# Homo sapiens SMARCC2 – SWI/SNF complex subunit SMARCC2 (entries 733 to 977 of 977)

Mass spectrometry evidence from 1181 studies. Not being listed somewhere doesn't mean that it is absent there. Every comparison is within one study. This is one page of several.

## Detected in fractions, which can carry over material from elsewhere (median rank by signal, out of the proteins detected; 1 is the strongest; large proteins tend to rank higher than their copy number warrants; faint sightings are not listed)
HEK293 cells, polysome fractions 9-10	rank 550 of 2900 (1 study)
HEK293T cells, REEP5-positive ER membrane vesicles	rank 630 of 3700 (1 study)
foreskin fibroblasts, nucleus	rank 730 of 4500 (1 study)
BLaER1 cells, chromatin	rank 760 of 4800 (1 study)
K562 cells, NP-40-soluble fraction	rank 840 of 5400 (1 study)
HCT116 cells, nucleus	rank 570 of 2500 (2 studies, 560 to 590)
engineered vascular tissue, ECM-enriched extract (guanidine)	rank 1000 of 7800 (1 study)
Jurkat cells, nucleus	rank 520 of 1900 (1 study)
HEK293 cells, chromatin	rank 800 of 4500 (1 study)
fetal cortex cerebroids, cellular CHAPS-soluble fraction	rank 630 of 2700 (1 study)
MCF-7 cells, extracellular vesicles	rank 600 of 2300 (2 studies, 450 to 750)
MDA-MB-231 cells, nucleus	rank 850 of 4600 (1 study)
PANC-1 cells, culture medium	rank 690 of 2800 (1 study)
glioblastoma cells, culture medium	rank 650 of 2300 (1 study)
HEK293 cells, exported nanoparticle-condensate complexes	rank 690 of 2500 (1 study)
HD-MB03 cells, nucleus	rank 640 of 2200 (1 study)
SU-DHL-5 cells, chromatin	rank 810 of 3400 (1 study)
colorectal cancer cell lines, culture medium	rank 900 of 4100 (1 study)
HEK293 cells, nucleoplasm	rank 860 of 3700 (2 studies, 850 to 870)
AMO-1 cells, cell surface	rank 800 of 3000 (2 studies, 720 to 870)
HAP1 cells, nucleus	rank 730 of 2400 (1 study)
kidney organoids, cellular fraction	rank 960 of 4100 (1 study)
KM12L4a cells, culture medium	rank 780 of 2700 (1 study)
RPMI 8226 cells, cell surface	rank 910 of 3400 (1 study)
lung cancer cell lines, culture medium	rank 1000 of 4100 (1 study)
hippocampus, lysis buffer extract	rank 1100 of 4300 (1 study)
cerebral cortex, microvessels	rank 1300 of 6100 (1 study)
cancer-associated fibroblasts, culture medium	rank 1100 of 4100 (1 study)
pancreatic cancer cell lines, culture medium	rank 1200 of 4100 (1 study)
LS1034 cells, culture medium	rank 1400 of 5700 (1 study)
NGP cells, plasma membrane	rank 1500 of 5500 (1 study)
fibroblasts, organelles	rank 1700 of 6700 (1 study)
naive pluripotent stem cells, chromatin	rank 1700 of 5600 (1 study)
fibroblasts, organelles (Homo sapiens with Murine respirovirus)	rank 2000 of 6700 (1 study)

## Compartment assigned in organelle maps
nucleus	NCI-H1568 cells, NCI-H1975 cells, NCI-H2009 cells, NCI-H727 cells, HEK293 cells, SGBS adipocytes, SGBS preadipocytes, iNeurons
chromatin	U2OS cells, CFBE41o- cells

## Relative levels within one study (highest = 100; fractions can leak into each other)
bone cancer cell lines 100, prostate cancer cell lines 71, autonomic ganglia cancer cell lines 68, esophagus cancer cell lines 64, down to pleura cancer cell lines 38
SUM185PE cells 100, MDA-MB-231 cells 52, MDA-MB-453 cells 52, BT-549 cells 47, down to HCC2157 cells 39
Kupffer cells 100, liver sinusoidal endothelial cells 30, hepatic stellate cells 24, hepatocytes 21
foreskin fibroblasts 100, embryoid bodies 86, induced pluripotent stem cells 56
RKO cells 100, HT-29 cells 70, induced pluripotent stem cells 37
RS4;11 cells 100, THP-1 cells 90, ME-1 cells 83, MM1 cells 75, down to KG-1 cells 32
COG-LL-355h cells 100, COG-LL-402h cells 94, 380 cells 91, COG-LL-319h cells 86, down to Jurkat cells 19
SK-BR-3 cells membranes 100, PNT2 cells membranes 18
SK-N-AS cells 100, CAL-33 cells 80, HEK293T cells 35, Jurkat cells 35
stromal vascular fraction 100, white adipose tissue 54, adipocytes 27
HLE cells 100, HLF cells 73, PH5CH hepatocytes 48, SNU-387 cells 48, down to HuH-6 cells 21
K562 cells 100, MCF7 cells 90, SK-MEL-147 cells 65, A431 cells 63, down to NCI-H1975 cells 30
PANC-1 cells 100, HPAC cells 63, SW1990 cells 58, Panc 10.05 cells 47, down to MIA PaCa-2 cells 31
HLE cells 100, HLF cells 73, PH5CH-LTm cells 50, PH5CH cells 48, down to Huh-6 cells 21
PANC-1 cells 100, PANC-1 and stellate cell co-culture 89
PANC-1 cells 100, PANC-1 and stellate cell co-culture 70, pancreatic stellate cells 9
OVSAHO cells 100, CaOV3 cells 83, KURAMOCHI cells 78, SK-OV-3 cells 75, down to A2780 cells 43
fractions of neural stem cells: nucleus 100, whole 33, cytosol 16

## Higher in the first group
primary human brain astrocytes cultured from healthy cortical tissue; HIV-1 and SARS-CoV-2 co-infection vs mock: 1.5× (n=3)
human BT-549 breast cancer cells vs human MCF-10A breast epithelial cells; BT-549 triple-negative breast cancer cells vs non-tumorigenic MCF-10A cells: 2× (n=9)
10-week cortical organoids differentiated from human induced pluripotent stem cells vs human induced pluripotent stem cells (UCLiOO017-A-1 line); cortical organoids (IDMA medium) vs undifferentiated iPSCs: 2.9× (n=3)
human neocortex-derived neuroepithelial stem cell cultures; 30 days of differentiation vs undifferentiated stem cells: 1.9× (n=3)
embryoid bodies differentiated from human hi12 iPSCs vs human hi12 induced pluripotent stem cells; embryoid bodies vs iPSCs: 1.5× (n=3)
embryoid bodies differentiated from human H9 embryonic stem cells vs human H9 embryonic stem cells; embryoid body differentiation vs undifferentiated stem cells: 1.5× (n=3)
esophageal biopsies from people; active eosinophilic esophagitis vs controls without active disease: 1.6× (n=15)
frontal cortex tissue homogenates from human donors; cerebral amyloid angiopathy vs non-demented controls (Braak 0-3): 1.6× (n=5)
human HEK293 cells; MRPS27 knockout vs wild type: 1.5× (n=4)
human HEK293T cells; chronic heat stress 39 °C for 1 day vs 37 °C, wild type: 1.6× (n=3)
human HEK293T cells; chronic heat stress 39 °C for 4 days vs 37 °C, wild type: 1.6× (n=3)
human HEK293T cells; chronic heat stress 39 °C for 4 days vs 37 °C, Hsp90α knockout: 1.9× (n=3)
human HEK293T cells; chronic heat stress 39 °C for 4 days vs 37 °C, Hsp90β knockout: 1.6× (n=3)
human HT-29 colorectal adenocarcinoma cells; 25 µM mitragynine (24 h) vs DMSO vehicle: 1.7× (n=5)
H9 human embryonic stem cells differentiating into induced neurons by NGN2 induction; day 6 vs day 0 of neuronal differentiation: 1.4× (n=2)
H9 human embryonic stem cells differentiating into induced neurons by NGN2 induction; day 8 vs day 0 of neuronal differentiation: 1.5× (n=2)
H9 human embryonic stem cells differentiating into induced neurons by NGN2 induction; day 10 vs day 0 of neuronal differentiation: 1.8× (n=2)
H9 human embryonic stem cells differentiating into induced neurons by NGN2 induction; day 12 vs day 0 of neuronal differentiation: 2.1× (n=2)
human iPSC-derived NGN2-induced glial-free excitatory neurons (igNeurons) differentiated from iPSCs; 9 days of differentiation vs undifferentiated iPSCs: 6.9× (n=3)
human iPSC-derived cells carrying doxycycline-inducible NGN2, cultured feeder-free; day 7 of neuronal induction vs undifferentiated iPSCs: 3.2× (n=3)
human iPSC-derived cells carrying doxycycline-inducible NGN2, cultured feeder-free; day 14 of neuronal induction vs undifferentiated iPSCs: 2.6× (n=3)
small extracellular vesicles from the supernatant of human iPSC-derived astrocytes; JC polyomavirus infection (day 14) vs mock infection: 4.9× (n=4)
small extracellular vesicles from the supernatant of human iPSC-derived astrocytes; JC polyomavirus infection (day 21) vs mock infection: 3.8× (n=4)
small extracellular vesicles from the supernatant of human iPSC-derived astrocytes; JC polyomavirus infection (day 28) vs mock infection: 8.8× (n=4)
human induced pluripotent stem cells differentiated into keratinocytes in culture; day 17 of differentiation vs day 0: 1.8× (n=5)
human NGN3-inducible iPSC-derived neurons (NGN3m line) differentiated in culture; day 5 vs day 0 of doxycycline-induced NGN3 differentiation: 3.1× (n=3)
human NGN3-inducible iPSC-derived neurons (NGN3m line) differentiated in culture; day 5 vs day 3 of doxycycline-induced NGN3 differentiation: 2.8× (n=3)
human Ff-I01 iPSCs differentiated into hepatocyte-like cells in 2D culture; day 17 of differentiation vs day 0 iPSCs: 1.8× (n=2)
immortalized human KM155C25 skeletal muscle satellite cells; differentiation day 3 (72 h) vs proliferating myoblasts (day -1): 1.4× (n=3)
immortalized human KM155C25 skeletal muscle satellite cells; differentiation day 4 (96 h) vs proliferating myoblasts (day -1): 1.5× (n=3)
liver tissue from patients with hepatocellular carcinoma; hepatocellular carcinoma tumor vs adjacent non-tumor tissue: 3× (n=124)
formalin-fixed paraffin-embedded liver tissue from patients with hepatocellular carcinoma; lymphocyte-rich hepatocellular carcinoma vs adjacent normal tissue: 3.8× (n=13)
human LUHMES cells differentiated towards neurons in culture; day 15 of differentiation vs day 0, wild type: 3.4× (n=3)
early-stage non-small cell lung cancer tumours; large cell neuroendocrine carcinoma vs adenocarcinoma: 1.4× (n=10)
neural progenitor cells differentiated from human induced pluripotent stem cells vs human induced pluripotent stem cells; neural progenitor cells vs pluripotent stem cells: 4.5× (n=6)
3D neural stem cell spheroids derived from human SBAD2 iPSCs by neural induction vs human SBAD2 induced pluripotent stem cells; day 21 neural stem cells vs day 0 iPSCs: 2.7× (n=5)
formalin-fixed paraffin-embedded pancreas tissue from people; pancreatoblastoma vs normal: 2.6× (n=9)
human pluripotent stem cells differentiating into cerebral organoids; 4 days vs 0 min of differentiation: 1.4× (n=4)
human pluripotent stem cells differentiating into cerebral organoids; 8 days vs 0 min of differentiation: 1.6× (n=4)
human SUM159 breast cancer cells; MZ1-resistant vs parental: 1.8× (n=4)
human SW620 colorectal cancer cells; oxaliplatin vs untreated, both with scramble siRNA: 4.1× (n=3)
human SW620 colorectal cancer cells; oxaliplatin vs untreated, both with OGT knockdown: 2.4× (n=3)
human SW620 colorectal adenocarcinoma cells vs human SW480 colorectal adenocarcinoma cells; SW620 vs SW480 cells: 1.6× (n=3)
culture supernatant of human THP-1 cells; TNF plus cycloheximide (24 h) vs before treatment: 2.5× (n=4)

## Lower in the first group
human A375 melanoma cells; tunicamycin vs untreated, in parental cells: 2.4× (n=3, technical repeats)
human A375 melanoma cells; 6-thioguanine vs untreated, in parental cells: 2.5× (n=3, technical repeats)
primary B cells isolated from human peripheral blood and cultured; EBV infection (2 days) vs uninfected: 1.5× (n=3)
primary B cells isolated from human peripheral blood and cultured; EBV infection (4 days) vs uninfected: 2.1× (n=3)
primary B cells isolated from human peripheral blood and cultured; EBV infection (7 days) vs uninfected: 2× (n=3)
primary B cells isolated from human peripheral blood and cultured; EBV infection (14 days) vs uninfected: 2× (n=3)
primary B cells isolated from human peripheral blood and cultured; EBV infection (28 days) vs uninfected: 2× (n=3)
patient-derived GNS166 glioma stem cells cultured as adherent neural stem cell cultures; 5 µM FRB44 vs untreated: 1.7× (n=4)
patient-derived GNS166 glioma stem cells cultured as adherent neural stem cell cultures; 5 µM FRB56 vs untreated: 1.8× (n=4)
nuclear fraction of SMARCC1 knockout human HAP1 cells with SMARCC2-dTAG knock-in; dTAG ligand (72 h) vs DMSO, both in SMARCC1 knockout cells: 18× (n=2)
human HCT116 colorectal cancer cells; BRG1 knockout after 8 months vs early time point: 1.3× (n=2)
human HEK293T cells; cysteine-free medium vs complete medium (24 h): 2× (n=4)
lysosomes purified from human HEK293T cells; LYSET knockout vs wild type: 2× (n=3)
human hTERT RPE-1 retinal pigment epithelial cells; ionizing radiation-induced senescence vs proliferating cells: 1.8× (n=4)
decellularized extracellular matrix deposited by iPSC-derived cardiac fibroblasts; pro-fibrotic conditions (no bFGF, higher seeding density) vs control (bFGF): 1.9× (n=3)
human NGN3-inducible iPSC-derived neurons (NGN3m line) differentiated in culture; day 1 vs day 0 of doxycycline-induced NGN3 differentiation: 1.6× (n=3)
NP-40-soluble proteins of human K562 cells; heat shock (0 h recovery) vs mock shock: 1.9× (n=3)
NP-40-soluble proteins of human K562 cells; heat shock (1 h recovery) vs mock shock: 1.3× (n=3)
lysosomes isolated by Lyso-IP from human K562 CRISPRi cells (total lysosomal extract); ATP6V1E1 knockdown vs non-targeting control: 2.2× (n=3)
human K562 chronic myeloid leukemia cells and their imatinib-resistant derivative ImR; imatinib-resistant ImR vs parental K562, both drug-free: 1.6× (n=4)
monocyte-derived myeloid cells from healthy human blood donors vs monocytes from healthy human blood donors; M1 macrophages vs monocytes: 2.1× (n=3)
monocyte-derived myeloid cells from healthy human blood donors vs monocytes from healthy human blood donors; M2 macrophages vs monocytes: 2.1× (n=3)
human MCF7 breast cancer cells; STARD7 shRNA knockdown vs control shRNA: 2.1× (n=3)
human MDA-MB-231 breast cancer cells; palbociclib (7 days) vs DMSO, in serum-containing medium: 1.4× (n=2)
human MDA-MB-231 breast cancer cells; palbociclib (7 days) vs DMSO, serum-free medium for the last 24 h: 1.5× (n=3)
WHO grade I meningioma tumour tissue from patients; formalin-fixed paraffin-embedded vs fresh frozen preservation: 2.7× (n=8)
primary human myotubes differentiated in culture from skeletal muscle myoblasts in serum-free medium; IGF1 supplementation vs none, day 9 of differentiation: 1.7× (n=4)
human OV231 ovarian cancer cells; wheldone (1 µM, 24 h) vs DMSO: 1.6× (n=3)
human ReNcell neural stem cells differentiated into neurons; day 18 vs day 0 of neuronal induction, 3D culture: 1.4× (n=2)
human U-2 OS osteosarcoma cells; 32 °C vs 37 °C in non-silencing control cells: 1.7× (n=4)
human WI-38 fibroblast cells; aging vs control: 1.8×

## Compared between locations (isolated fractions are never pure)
Homo sapiens; primary adipocytes vs stromal vascular fraction: 3.7× lower (n=7)
Homo sapiens; blood outgrowth endothelial cells vs umbilical vein endothelial cells, both untreated: 1.6× lower (n=3)
Homo sapiens CD4+ T cells; nucleus vs cytosol, resting cells: 7.9× higher (n=3)
Homo sapiens cultured cells; nucleus vs cytoplasm in mock-infected cells: 20× higher (n=4)
laser-capture microdissected formalin-fixed lung tissue from humans; epithelium overlying fibroblastic foci vs IPF alveoli: 2.3× higher (n=11)
Homo sapiens; fibroblasts vs embryonic stem cells: 2.5× higher (n=3)
Homo sapiens; fibroblasts vs iPSCs: 1.8× higher (n=3)
Homo sapiens; foreskin fibroblasts vs HS980 embryonic stem cells: 1.3× higher (n=3)
Homo sapiens foreskin fibroblasts; nuclear vs cytoplasmic fraction, mock-infected: 27× higher (n=3)
Homo sapiens HEK293F cells; nuclear fraction vs cytoplasmic fraction: 16× higher (n=4)
Homo sapiens; HepG2 cells vs PH5CH hepatocytes: 1.9× lower (n=3)
Homo sapiens; HLE cells vs PH5CH hepatocytes: 1.8× higher (n=3)
Homo sapiens; HT-29 cells vs iPSCs: 1.9× higher (n=3)
Homo sapiens; hiPS cells vs HEK293 cells, both carrying inducible KRAB-dCas9: 2.5× lower (n=3)
Homo sapiens iPSC-derived cortical neurons; neurites vs somata, wild-type ZNF804A: 2.3× lower (n=5)
sorted cells of the IDH1-mutant astrocytoma-derived line LGG275 after growth factor withdrawal; CD44-negative GLAST-negative oligodendrocyte-like cells vs CD44-positive GLAST-positive astrocyte-like cells: 1.7× higher (n=3)
extracellular vesicles from human MDA-MB-231 breast cancer cells; MoVes vs small EVs: 9.6× lower (n=3)
human neural stem cells; nucleus vs whole cell input: 3× higher (n=4)
human neural stem cells; nucleus vs cytosol: 5.8× higher (n=4)
Homo sapiens; hSYN1::dTomato+ neurons vs SOX2::EGFP+ progenitors at day 40: 1.4× higher (n=3)
Homo sapiens; stroma vs tumor epithelium: 1.5× lower (n=15)
Homo sapiens; RKO cells vs iPSCs: 2.7× higher (n=3)
human SW480 colorectal cancer cells; small extracellular vesicles vs cell lysate: quantified only in SW480 lysate (n=3)
human SW620 colorectal cancer cells; small membrane-bound remnants vs cell lysate: quantified only in SW620 lysate (n=3)
Homo sapiens; whole adipose tissue vs stromal vascular fraction: 1.8× lower (n=7)

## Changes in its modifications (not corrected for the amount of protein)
K326 acetylation (Q8TAQ2): human HAP1 cells; MS-275 (3 µM, 6 h) vs untreated: 1.9× higher (n=3)
K326 acetylation (Q8TAQ2): human HAP1 cells; MS-275 (3 µM, 24 h) vs untreated: 3.5× higher (n=3)
K326 acetylation (Q8TAQ2): human HAP1 cells; HDAC2 knockout with catalytically inactive HDAC2 vs wild type: 2.2× higher (n=3)
K584 acetylation (Q8TAQ2): human HAP1 cells; MS-275 (3 µM, 6 h) vs untreated: 1.5× higher (n=3)
K584 acetylation (Q8TAQ2): human HAP1 cells; MS-275 (3 µM, 24 h) vs untreated: 1.5× higher (n=3)
K584 acetylation (Q8TAQ2): human HAP1 cells; HDAC2 knockout with catalytically inactive HDAC2 vs wild type: 1.6× higher (n=3)
K590 acetylation (Q8TAQ2): human HAP1 cells; MS-275 (3 µM, 6 h) vs untreated: 1.6× higher (n=3)
K590 acetylation (Q8TAQ2): human HAP1 cells; MS-275 (3 µM, 24 h) vs untreated: 1.4× higher (n=3)
K590 acetylation (Q8TAQ2): human JJN3 multiple myeloma cells; KANSL2 knockout vs wild type: 1.6× higher (n=4)
S283 phosphorylation (Q8TAQ2): human 5637 bladder cancer cells; hypoxia and glucose deprivation vs normoxia and glucose-replete: 2.3× lower (n=3)
S283 phosphorylation (Q8TAQ2): human 59M ovarian cancer cells; carboplatin vs untreated, control siRNA: 1.9× lower (n=4)
S283 phosphorylation (Q8TAQ2): human retinal pigment epithelial cells; okadaic acid vs untreated: 1.3× lower (n=3)
S283 phosphorylation (Q8TAQ2): human RPE1 epithelial cells; DYRK1B-SFB overexpression (doxycycline, 36 h) vs DYRK1B control line: 1.3× lower (n=2)
S283 phosphorylation (Q8TAQ2): human RPE-1 retinal pigment epithelial cells; DYRK1A(WT)-SFB overexpression vs parental: 1.3× lower (n=4)
S283 phosphorylation (Q8TAQ2): human RPE-1 retinal pigment epithelial cells; kinase-dead DYRK1A(K188R)-SFB vs wild-type DYRK1A-SFB overexpression: 1.4× higher (n=4)
S283 phosphorylation (Q8TAQ2): differentiated human SGBS adipocytes at day 12; 2 µM rosiglitazone vs solvent control: 1.6× higher (n=4)
S283 phosphorylation (Q8TAQ2): human SW-480 colorectal adenocarcinoma cells; LB-100 (4 µM, 12 h) vs untreated: 1.6× lower (n=4)
S283 phosphorylation (Q8TAQ2): orthotopic xenograft tumours of human HPAF-II pancreatic cancer cells in NSG mice; ETC-159 (56 h) vs vehicle: 1.6× lower (n=5)
S286 phosphorylation (Q8TAQ2): human 59M ovarian cancer cells; carboplatin vs untreated, control siRNA: 2× lower (n=4)
S286 phosphorylation (Q8TAQ2): human foreskin fibroblast HFF-1 cells; monkeypox virus infection (24 h) vs mock: 1.5× lower (n=5)
S286 phosphorylation (Q8TAQ2): human RPE-1 retinal pigment epithelial cells; DYRK1A(WT)-SFB overexpression vs parental: 1.4× lower (n=4)
S286 phosphorylation (Q8TAQ2): human RPE-1 retinal pigment epithelial cells; kinase-dead DYRK1A(K188R)-SFB vs wild-type DYRK1A-SFB overexpression: 1.3× higher (n=4)
S286 phosphorylation (Q8TAQ2): differentiated human SGBS adipocytes at day 12; 2 µM rosiglitazone vs solvent control: 2× higher (n=4)
S286 phosphorylation (Q8TAQ2): differentiated human SGBS adipocytes at day 12 vs human SGBS preadipocytes; differentiated adipocytes (solvent) vs preadipocytes: 2× lower (n=4)
S286 phosphorylation (Q8TAQ2): human SW-480 colorectal adenocarcinoma cells; LB-100 (4 µM, 12 h) vs untreated: 1.9× lower (n=4)
S302 phosphorylation (Q8TAQ2): human 59M ovarian cancer cells; CT45 siRNA vs control siRNA, untreated: 1.5× higher (n=4)
S302 phosphorylation (Q8TAQ2): human MM.1S multiple myeloma cells; z-VAD-FMK added to carfilzomib vs carfilzomib alone: 3.1× lower (n=3)
S302 phosphorylation (Q8TAQ2): human OVCAR5 ovarian cancer cells; cisplatin for 24 h vs untreated, V5 control cells: 2× higher (n=4)
S302 phosphorylation (Q8TAQ2): human OVCAR5 ovarian cancer cells; cisplatin for 24 h vs untreated, V5-CT45 cells: 3.1× higher (n=4)
S302 phosphorylation (Q8TAQ2): human retinal pigment epithelial cells; okadaic acid vs untreated: 1.5× lower (n=3)
S302 phosphorylation (Q8TAQ2): differentiated human SGBS adipocytes at day 12 vs human SGBS preadipocytes; differentiated adipocytes (solvent) vs preadipocytes: 2.1× higher (n=4)
S302 phosphorylation (Q8TAQ2): human pluripotent stem cells differentiating into cerebral organoids; 8 days vs 0 min of differentiation: 1.4× higher (n=4)
S302 phosphorylation (Q8TAQ2): human SW837 colorectal cancer cells; MRTX1257 (24 h) vs DMSO: 2× higher (n=4)
S302 phosphorylation (Q8TAQ2): orthotopic xenograft tumours of human HPAF-II pancreatic cancer cells in NSG mice; ETC-159 (56 h) vs vehicle: 5.1× higher (n=5)
S304 phosphorylation (Q8TAQ2): human 59M ovarian cancer cells; CT45 siRNA vs control siRNA, untreated: 1.5× higher (n=4)
S304 phosphorylation (Q8TAQ2): human foreskin fibroblast HFF-1 cells; monkeypox virus infection (24 h) vs mock: 1.7× lower (n=5)
S304 phosphorylation (Q8TAQ2): human retinal pigment epithelial cells; okadaic acid vs untreated: 1.5× lower (n=3)
S304 phosphorylation (Q8TAQ2): differentiated human SGBS adipocytes at day 12 vs human SGBS preadipocytes; differentiated adipocytes (solvent) vs preadipocytes: 2.3× higher (n=4)
S304 phosphorylation (Q8TAQ2): human pluripotent stem cells differentiating into cerebral organoids; 8 days vs 0 min of differentiation: 1.5× higher (n=4)
S304 phosphorylation (Q8TAQ2): human SW837 colorectal cancer cells; MRTX1257 (24 h) vs DMSO: 2.1× higher (n=4)
S304 phosphorylation (Q8TAQ2): human SW837 colorectal cancer cells; MRTX1257 (72 h) vs DMSO: 2.9× higher (n=4)
S306 phosphorylation (Q8TAQ2): human OVCAR5 ovarian cancer cells; cisplatin for 24 h vs untreated, V5 control cells: 2.1× higher (n=4)
S306 phosphorylation (Q8TAQ2): human retinal pigment epithelial cells; okadaic acid vs untreated: 1.4× lower (n=3)
S306 phosphorylation (Q8TAQ2): differentiated human SGBS adipocytes at day 12 vs human SGBS preadipocytes; differentiated adipocytes (solvent) vs preadipocytes: 1.9× higher (n=4)
S306 phosphorylation (Q8TAQ2): human pluripotent stem cells differentiating into cerebral organoids; 4 days vs 0 min of differentiation: 1.4× higher (n=4)
S306 phosphorylation (Q8TAQ2): human pluripotent stem cells differentiating into cerebral organoids; 8 days vs 0 min of differentiation: 1.7× higher (n=4)
S306 phosphorylation (Q8TAQ2): human U2OS cells; longdaysin (10 µM, 48 h) vs DMSO: 1.4× lower (n=3)
S306 phosphorylation (Q8TAQ2): human U2OS osteosarcoma cells; ionizing irradiation vs untreated, RNA-Bee lysis: 4.9× higher (n=3)
S321 phosphorylation (Q8TAQ2): human RPE1 epithelial cells; DYRK1B-SFB overexpression (doxycycline, 36 h) vs DYRK1B control line: 2× lower (n=2)
S321 phosphorylation (Q8TAQ2): human SW-480 colorectal adenocarcinoma cells; LB-100 (4 µM, 12 h) vs untreated: 5.7× higher (n=4)
S347 phosphorylation (Q8TAQ2): human OVCAR5 ovarian cancer cells; cisplatin for 24 h vs untreated, V5 control cells: 1.9× lower (n=4)
S347 phosphorylation (Q8TAQ2): human OVCAR5 ovarian cancer cells; cisplatin for 24 h vs untreated, V5-CT45 cells: 2.3× lower (n=4)
S347 phosphorylation (Q8TAQ2): human RPE1 epithelial cells; DYRK1B-SFB overexpression (doxycycline, 36 h) vs DYRK1B control line: 1.5× lower (n=2)
S347 phosphorylation (Q8TAQ2): human pluripotent stem cells differentiating into cerebral organoids; 4 days vs 0 min of differentiation: 2.2× higher (n=4)
S347 phosphorylation (Q8TAQ2): human pluripotent stem cells differentiating into cerebral organoids; 8 days vs 0 min of differentiation: 2.7× higher (n=4)
S347 phosphorylation (Q8TAQ2): human U251 glioblastoma cells; 10 µM ALGERNON (72 h) vs untreated: 2.2× lower (n=4)
S367 phosphorylation (Q8TAQ2): human PANC-1 pancreatic carcinoma cells; vvDD-IL2 vaccinia virus infection vs mock: 1.8× higher (n=4)
S399 phosphorylation (Q8TAQ2): human foreskin fibroblast HFF-1 cells; monkeypox virus infection (24 h) vs mock: quantified only in mock 24 h (n=5)
S553 phosphorylation (Q8TAQ2): human PANC-1 pancreatic carcinoma cells; vvDD-IL2 vaccinia virus infection vs mock: 3.1× higher (n=4)
S555 phosphorylation (Q8TAQ2): human PANC-1 pancreatic carcinoma cells; vvDD-IL2 vaccinia virus infection vs mock: 1.6× higher (n=4)
S701 phosphorylation (Q8TAQ2): human retinal pigment epithelial cells; USP7 inhibitor (4 h) vs untreated: 1.6× higher (n=2)
S806 phosphorylation (Q8TAQ2): human foreskin fibroblast HFF-1 cells; monkeypox virus infection (12 h) vs mock: quantified only in mock 12 h (n=5)
S810 phosphorylation (Q8TAQ2): human U251 glioblastoma cells; 10 µM L41 (72 h) vs untreated: 3.2× higher (n=4)
S813 phosphorylation (Q8TAQ2): human foreskin fibroblast HFF-1 cells; monkeypox virus infection (12 h) vs mock: quantified only in mock 12 h (n=5)
S813 phosphorylation (Q8TAQ2): human MIA PaCa-2 pancreatic cancer cells; MRTX1257 (24 h) vs DMSO: 1.3× higher (n=4)
S813 phosphorylation (Q8TAQ2): human pluripotent stem cells differentiating into cerebral organoids; 4 days vs 0 min of differentiation: 1.9× higher (n=4)
S813 phosphorylation (Q8TAQ2): human pluripotent stem cells differentiating into cerebral organoids; 8 days vs 0 min of differentiation: 2.3× higher (n=4)
S841 phosphorylation (Q8TAQ2): human pluripotent stem cells differentiating into cerebral organoids; 4 days vs 0 min of differentiation: 1.5× higher (n=4)
S841 phosphorylation (Q8TAQ2): human pluripotent stem cells differentiating into cerebral organoids; 8 days vs 0 min of differentiation: 1.7× higher (n=4)
T308 phosphorylation (Q8TAQ2): human 59M ovarian cancer cells; CT45 siRNA vs control siRNA, untreated: 2× higher (n=4)
T308 phosphorylation (Q8TAQ2): FACS-sorted erythroid cells from in vitro differentiation of human CD34+ hematopoietic stem and progenitor cells; orthochromatic stage vs polychromatophilic stage: 6.3× lower (n=4)
T308 phosphorylation (Q8TAQ2): human PANC-1 pancreatic carcinoma cells; vvDD-IL2 vaccinia virus infection vs mock: 1.7× lower (n=4)
T308 phosphorylation (Q8TAQ2): differentiated human SGBS adipocytes at day 12 vs human SGBS preadipocytes; differentiated adipocytes (solvent) vs preadipocytes: 2.1× higher (n=4)
T322 phosphorylation (Q8TAQ2): human BL-2 Burkitt lymphoma cells; 30 min anti-IgM stimulation vs unstimulated, both with DMSO solvent: 2.1× lower (n=2)
T322 phosphorylation (Q8TAQ2): human NCI-H358 lung cancer cells; MRTX1257 (24 h) vs DMSO: 1.6× lower (n=4)
T322 phosphorylation (Q8TAQ2): human PANC-1 pancreatic carcinoma cells; vvDD-IL2 vaccinia virus infection vs mock: 2.1× lower (n=4)
T322 phosphorylation (Q8TAQ2): human SW-480 colorectal adenocarcinoma cells; LB-100 (4 µM, 12 h) vs untreated: 3.2× higher (n=4)
T340 phosphorylation (Q8TAQ2): human pluripotent stem cells differentiating into cerebral organoids; 4 days vs 0 min of differentiation: 1.5× higher (n=4)
T340 phosphorylation (Q8TAQ2): human pluripotent stem cells differentiating into cerebral organoids; 8 days vs 0 min of differentiation: 2.1× higher (n=4)
T548 phosphorylation (Q8TAQ2): human BL-2 Burkitt lymphoma cells; 30 min anti-IgM stimulation vs unstimulated, both with DMSO solvent: 2.1× higher (n=2)
T548 phosphorylation (Q8TAQ2): human BT-474 cells; 10% serum (10 min) vs untreated: 1.6× higher (n=4)
T548 phosphorylation (Q8TAQ2): human cardiac myocytes (HCM) in culture; 10% serum (10 min) vs untreated: 3.1× higher (n=4)
T548 phosphorylation (Q8TAQ2): human DLD-1 cells; 10% serum (10 min) vs untreated: 1.9× higher (n=4)
T548 phosphorylation (Q8TAQ2): human HaCaT cells; 10% serum (10 min) vs untreated: 1.5× higher (n=4)
T548 phosphorylation (Q8TAQ2): human HCT116 cells; Salmonella infection (30 min) vs uninfected: 1.7× higher (n=3)
T548 phosphorylation (Q8TAQ2): human ML-1 cells; 10% serum (10 min) vs untreated: 1.7× higher (n=4)
T548 phosphorylation (Q8TAQ2): human skin-derived mast cells cultured from skin; SCF (8 min) vs untreated: quantified only in SCF 8 min (n=3)
T548 phosphorylation (Q8TAQ2): human skin-derived mast cells cultured from skin; SCF (30 min) vs untreated: quantified only in SCF 30 min (n=3)
T548 phosphorylation (Q8TAQ2): human skin-derived mast cells cultured from foreskin tissue; SCF (8 min) vs untreated: quantified only in SCF 8 min (n=3)
T548 phosphorylation (Q8TAQ2): human skin-derived mast cells cultured from foreskin tissue; SCF (30 min) vs untreated: quantified only in SCF 30 min (n=3)
T726 phosphorylation (Q8TAQ2): human BT-474 cells; 10% serum (10 min) vs untreated: 46× lower (n=4)